Title: Sus scrofa Metastasis associated 1 family member 3 (MTA3)

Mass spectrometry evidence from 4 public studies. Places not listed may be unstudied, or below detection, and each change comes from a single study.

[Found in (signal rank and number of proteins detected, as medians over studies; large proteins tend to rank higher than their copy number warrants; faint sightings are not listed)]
- pancreatic ductal organoids; no. 1600 of 8300 (1 study)
- IPEC-J2 cells; no. 1400 of 2000 (1 study)
- distal colon; no. 1900 of 3200 (1 study)
- proximal colon; no. 2100 of 3500 (1 study)
- cecum; no. 2500 of 3500 (1 study)
- pancreas; no. 3800 of 6000 (1 study)